Nxt2 (NTF2-related export protein 2) in Mus musculus [Q3UNA4]

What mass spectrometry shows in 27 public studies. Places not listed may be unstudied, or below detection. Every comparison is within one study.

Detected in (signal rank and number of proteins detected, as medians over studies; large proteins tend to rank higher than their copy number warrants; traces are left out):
subcutaneous adipose tissue	#2400 of 8700 (1 study)
visceral adipose tissue	#2400 of 8700 (1 study)
brown adipose tissue	#2700 of 7900 (1 study)
spinal cord stem cell cultures	#2900 of 7700 (1 study)
lung	#3300 of 6800 (2 studies, 2900 to 3600)
microglia	#3500 of 7000 (5 studies, 1700 to 4800)
peritoneal macrophages	#3900 of 6800 (1 study)
hepatocytes	#4000 of 7100 (2 studies, 2900 to 5200)
testis	#4500 of 8900 (2 studies, 4300 to 4800)
intestine	#4400 of 8000 (1 study)
BV-2 cells	#4200 of 7100 (2 studies, 4100 to 4200)
cultured microglia	#4400 of 7000 (1 study)
liver sinusoidal endothelial cells	#4400 of 6500 (1 study)
liver	#4600 of 6700 (8 studies, middle half 4100 to 5000)
IMG microglial cells	#5100 of 8100 (1 study)

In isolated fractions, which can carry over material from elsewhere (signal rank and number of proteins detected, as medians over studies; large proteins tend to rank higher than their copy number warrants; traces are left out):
brain, pericentric heterochromatin	#760 of 2800 (1 study)
embryonic stem cells, chromatin	#1400 of 7900 (1 study)

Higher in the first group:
sorted male germ cells from mouse testis | zygotene vs leptotene spermatocytes | 2.4× (n=3)

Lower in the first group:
immortalized adult-derived mouse microglial (IMG) cells | interleukin-4 (24 h) vs untreated, in Kdm5b knockout cells | 2× (n=3)
sorted male germ cells from mouse testis | early pachytene vs zygotene spermatocytes | 2.3× (n=3)